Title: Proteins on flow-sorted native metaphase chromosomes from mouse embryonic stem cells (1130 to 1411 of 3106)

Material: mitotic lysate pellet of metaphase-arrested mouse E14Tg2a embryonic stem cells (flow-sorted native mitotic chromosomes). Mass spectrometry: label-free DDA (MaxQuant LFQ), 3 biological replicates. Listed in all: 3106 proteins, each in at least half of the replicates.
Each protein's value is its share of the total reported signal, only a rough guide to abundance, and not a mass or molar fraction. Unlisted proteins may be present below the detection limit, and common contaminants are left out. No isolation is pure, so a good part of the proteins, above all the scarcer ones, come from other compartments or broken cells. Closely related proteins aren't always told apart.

gene name	protein id	share (ppm)	found in
Zc3h11a	Q6NZF1	43	3/3
Cul7	Q8VE73	43	3/3
Cpsf1	Q9EPU4	43	3/3
Anp32a	O35381	43	3/3
Ltv1	Q6NSQ7	43	3/3
Spout1	Q3UHX9	43	3/3
Chlsn	Q9CXL3	43	3/3
Nup37	Q9CWU9	43	3/3
Znf318	Q99PP2	43	3/3
Sucla2	Q9Z2I9	43	3/3
Zfp57	Q8C6P8	43	3/3
Morc3	F7BJB9	42	3/3
Usp5	P56399	42	3/3
Fcf1	Q9CTH6	42	3/3
Ints1	Q6P4S8	42	3/3
Snw1	Q9CSN1	42	3/3
Rpp30	O88796	42	3/3
Cat	P24270	42	3/3
Dnajc10	Q9DC23	42	3/3
Uso1	Q9Z1Z0	41	3/3
Snrpg	P62309	41	3/3
Sgpl1	Q8R0X7	41	3/3
Znf296	E9Q6W4	41	3/3
Pdk1	Q8BFP9	41	3/3
Pdha1	P35486	41	3/3
Ube2n	P61089	41	3/3
Myadm	O35682	41	3/3
Dnajc11	Q5U458	41	3/3
Sdha	Q8K2B3	41	3/3
Smn1	P97801	41	3/3
Kif18a	Q91WD7	41	3/3
Alg13	Q9D8C3	41	3/3
Strap	Q9Z1Z2	40	3/3
Sfxn1	Q99JR1	40	3/3
Nsl1	Q8K305	40	3/3
Dsg2	O55111	40	3/3
Tfip11	Q9ERA6	40	3/3
Kmt5a	Q2YDW7	40	3/3
Cnn3	Q9DAW9	40	3/3
Pdcd6ip	Q9WU78	40	3/3
Nme2	Q01768	40	3/3
Tmsb10	Q6ZWY8	40	3/3
Smarca1	Q6PGB8	40	3/3
Ppp6r3	Q922D4	40	3/3
Prp4k	Q61136	40	3/3
Zwint	Q9CQU5	40	3/3
Hspa14	Q99M31	40	3/3
Nsun5	Q8K4F6	40	3/3
Ppig	A2AR02	40	3/3
Mcrs1	Q99L90	39	3/3
Psma5	Q9Z2U1	39	3/3
Resf1	Q5DTW7	39	3/3
Dstn	Q9R0P5	39	3/3
Lamb2	Q61292	39	3/3
Fam50a	Q9WV03	39	3/3
Ddx6	P54823	39	3/3
Cdc42	P60766	39	3/3
Znhit3	Q9CQK1	39	3/3
Prmt5	Q8CIG8	39	3/3
Pdzd11	Q9CZG9	39	3/3
Ccdc88c	Q6VGS5	39	3/3
Llph	Q9D945	39	3/3
Pml	Q60953	39	3/3
Smu1	Q3UKJ7	39	3/3
Snrpb2	Q9CQI7	38	3/3
Vrk3	Q8K3G5	38	3/3
Ap3d1	O54774	38	3/3
D8Ertd738e	Q8R1F0	38	3/3
Kif2a	P28740	38	3/3
Copb2	O55029	38	3/3
Rpap3	Q9D706	38	3/3
Eif4e2	Q8BMB3	38	3/3
Myo6	Q64331	38	3/3
Stag1	Q9D3E6	38	3/3
Ppid	Q9CR16	38	3/3
Rab10	P61027	38	3/3
Sumo1	P63166	38	3/3
Flii	Q9JJ28	37	3/3
Ftl1	P29391	37	3/3
Elob	P62869	37	3/3
Eloa	Q8CB77	37	3/3
Snrpd3	P62320	37	3/3
Brd7	O88665	37	3/3
Ssr1	Q9CY50	37	3/3
Cep57	Q8CEE0	37	3/3
Xrcc1	Q60596	37	3/3
Mtbp	Q8BJS8	37	3/3
Ddx42	Q810A7	37	3/3
Ndufv1	Q91YT0	37	3/3
Bicral	Q8CHH5	37	3/3
Cpap	Q569L8	37	3/3
Eif3e	P60229	37	3/3
Rsrc2	A2RTL5	37	3/3
Fkbp8	O35465	37	3/3
Ino80c	Q8BHA0	37	3/3
Rbbp6	P97868	37	3/3
Sugt1	Q9CX34	37	3/3
Ubr4	A2AN08	37	3/3
Gtpbp1	O08582	37	3/3
Chchd6	Q91VN4	37	3/3
Idh2	P54071	36	3/3
Uqcrfs1	Q9CR68	36	3/3
Ddx39b	Q9Z1N5	36	3/3
Wars1	P32921	36	3/3
Itga6	Q61739	36	3/3
Odf2	A3KGV1	36	3/3
Sdf4	Q61112	36	3/3
Umps	P13439	36	3/3
Setd2	E9Q5F9	36	3/3
Herc2	Q4U2R1	36	3/3
Prdx2	Q61171	36	3/3
Dhx36	Q8VHK9	36	3/3
Drg1	P32233	36	3/3
Tbc1d10b	Q8BHL3	36	3/3
Abcd3	P55096	36	3/3
Sod1	P08228	36	3/3
Mis12	Q9CY25	36	3/3
Ints3	Q7TPD0	35	3/3
Prdx6	O08709	35	3/3
Wdr77	Q99J09	35	3/3
Srsf4	Q8VE97	35	3/3
Gtf3c5	Q8R2T8	35	3/3
Aifm1	Q9Z0X1	35	3/3
Rab11b/Rab11a	P46638	35	3/3
Scrib	Q80U72	35	3/3
Smarcd2	Q99JR8	35	3/3
Pura	P42669	35	3/3
Cox7c	P17665	35	3/3
Nsd2	Q8BVE8	34	3/3
Cep120	Q7TSG1	34	3/3
Ddx31	Q6NZQ2	34	3/3
Trrap	Q80YV3	34	3/3
Gtf2i	Q9ESZ8	34	3/3
Ahcy	P50247	34	3/3
Prpf31	Q8CCF0	34	3/3
Rrm1	P07742	34	3/3
Mcm10	Q0VBD2	34	3/3
Ndufs1	Q91VD9	34	3/3
Hsd17b12	O70503	34	3/3
Ep400	Q8CHI8	34	3/3
Bcap31	Q61335	34	3/3
Rps21	Q9CQR2	34	3/3
Rad23b	P54728	34	3/3
Naa40	Q8VE10	34	3/3
Ppm1d	Q9QZ67	34	3/3
Tamm41	Q3TUH1	34	3/3
Nrf1	Q9WU00	34	3/3
Ythdf1	P59326	34	3/3
Ccdc14	Q8K2J4	34	3/3
Gfpt2	Q9Z2Z9	34	3/3
Spen	Q62504	34	3/3
Naa25	Q8BWZ3	33	3/3
Ino80b	Q99PT3	33	3/3
Hdlbp	Q8VDJ3	33	3/3
Dnajc21	E9Q8D0	33	3/3
Ptpn14	Q62130	33	3/3
Ttk	P35761	33	3/3
Arcn1	Q5XJY5	33	3/3
Dpm1	O70152	33	3/3
Dppa5a	Q9CQS7	33	3/3
Bub1b	Q9Z1S0	33	3/3
Znf423	Q80TS5	33	3/3
Ppp2ca	P63330	33	3/3
Wdr62	Q3U3T8	33	3/3
Get3	O54984	33	3/3
Foxp1	P58462	33	3/3
Clpx	Q9JHS4	33	3/3
Dcakd	Q8BHC4	33	3/3
Znf865	Q3U3I9	33	3/3
Isg20l2	Q3U1G5	33	3/3
Rbm5	Q91YE7	32	3/3
Npepps	Q11011	32	3/3
Nup43	P59235	32	3/3
Aldh18a1	Q9Z110	32	3/3
Nom1	Q3UFM5	32	3/3
Poldip3	Q8BG81	32	3/3
Bzw1	Q9CQC6	32	3/3
Anxa11	P97384	32	3/3
Pwwp3a	Q6DID5	32	3/3
Clint1	Q99KN9	32	3/3
Cdca7	Q9D0M2	32	3/3
Tkt	P40142	32	3/3
Mif	P34884	32	3/3
Cip2a	Q8BWY9	32	3/3
Cenpq	Q9CPQ5	32	3/3
Dnajb12	Q9QYI4	32	3/3
Aqr	Q8CFQ3	32	3/3
Shroom2	A2ALU4	32	3/3
Ing4	Q8C0D7	32	3/3
Arhgap32	Q811P8	32	3/3
Eif3k	Q9DBZ5	32	3/3
Nedd1	P33215	32	3/3
Ddx50	Q99MJ9	32	3/3
Sf3a2	Q62203	32	3/3
Hax1	O35387	32	3/3
Paxbp1	P58501	31	3/3
Eny2	Q9JIX0	31	3/3
Magohb/Magoh	Q9CQL1	31	3/3
Kmt2a	P55200	31	3/3
Riok2	Q9CQS5	31	3/3
Jun	P05627	31	3/3
Fiz1	Q9WTJ4	31	3/3
Atxn2	O70305	31	3/3
Zfr	O88532	31	3/3
Gdf3	Q07104	31	3/3
Ssr3	Q9DCF9	31	3/3
Maff	O54791	31	3/3
Rnf17	Q99MV7	31	3/3
Etfb	Q9DCW4	31	3/3
Znf609	Q8BZ47	30	3/3
Cltb	Q6IRU5	30	3/3
Fkbp4	P30416	30	3/3
Itpk1	Q8BYN3	30	3/3
Hcfc1	Q61191	30	3/3
Nav1	Q8CH77	30	3/3
Dnm1l	Q8K1M6	30	3/3
Rreb1	Q3UH06	30	3/3
Igf2bp2	Q5SF07	30	3/3
Emsy	Q8BMB0	30	3/3
Hyou1	Q9JKR6	30	3/3
Heatr3	Q8BQM4	30	3/3
Sae1	Q9R1T2	30	3/3
Sec61a1	P61620	30	3/3
Acads	Q07417	30	3/3
Bclaf3	A2AG58	30	3/3
Bard1	O70445	30	2/3
Hat1	Q8BY71	29	3/3
H1-3	P43277	29	3/3
Map4k4	P97820	29	3/3
Nes	Q6P5H2	29	3/3
Polr1g	Q76KJ5	29	3/3
Nampt	Q99KQ4	29	3/3
Fen1	P39749	29	3/3
Ap2a2	P17427	29	3/3
Galk1	Q9R0N0	29	3/3
Trim33	Q99PP7	29	3/3
Cntrob	Q8CB62	29	3/3
Itgb1	P09055	29	3/3
Mlf2	Q99KX1	29	3/3
Cenpu	Q8C4M7	29	3/3
Actr2	P61161	29	3/3
Mdk	P12025	28	3/3
Afg3l1	Q920A7	28	3/3
Nufip1	Q9QXX8	28	3/3
Ppp1cc	P63087	28	3/3
Cyc1	Q9D0M3	28	3/3
Nlrp4f	Q66X05	28	3/3
Ccnb1	P24860	28	3/3
Arpc1b	Q9WV32	28	3/3
Sec22b	O08547	28	3/3
Exosc4	Q921I9	28	3/3
Ino80d	Q66JY2	28	3/3
Lsm12	Q9D0R8	28	3/3
Cep170b	Q80U49	28	3/3
Btf3	Q64152	28	3/3
Pold1	P52431	28	3/3
Cttn	Q60598	28	3/3
Dhrs4	Q99LB2	28	3/3
Atp1b1	P14094	28	3/3
Mapk1	P63085	27	3/3
Pnpla6	Q3TRM4	27	3/3
Safb2	Q80YR5	27	3/3
Mrpl40	Q9Z2Q5	27	3/3
Tead4	Q62296	27	3/3
Ddx49	Q4FZF3	27	3/3
Sparc	P07214	27	3/3
Ppp1r10	Q80W00	27	3/3
Mre11	Q61216	27	3/3
Pum1	Q80U78	27	3/3
Prpf38a	Q4FK66	27	3/3
Dhx29	Q6PGC1	27	3/3
Polr1e	Q8K202	27	3/3
Frg1	P97376	27	3/3
Cyfip1	Q7TMB8	27	3/3
Uck2	Q99PM9	27	3/3
Ipo9	Q91YE6	27	3/3
Rab9a	Q9R0M6	27	3/3
Ect2	Q07139	27	3/3
Rest	Q8VIG1	27	3/3
Sap30bp	Q02614	27	3/3
Mcph1	Q7TT79	27	3/3
Lrrc40	Q9CRC8	27	3/3